# P01725 (Ig lambda-1 chain V region S178) in Mus musculus

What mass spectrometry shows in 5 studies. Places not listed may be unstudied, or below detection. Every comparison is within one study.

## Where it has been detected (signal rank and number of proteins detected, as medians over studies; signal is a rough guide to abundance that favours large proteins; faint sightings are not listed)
- blood plasma | #200 of 450 (4 studies, 160 to 240)

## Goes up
- bleomycin (21 days) vs PBS, in wild type — lung of adult C57BL/6J mice — 4.1x (n=3)

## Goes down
- Adh5 knockout vs wild type, both bleomycin-treated — lung of adult C57BL/6J mice — 2x (n=3)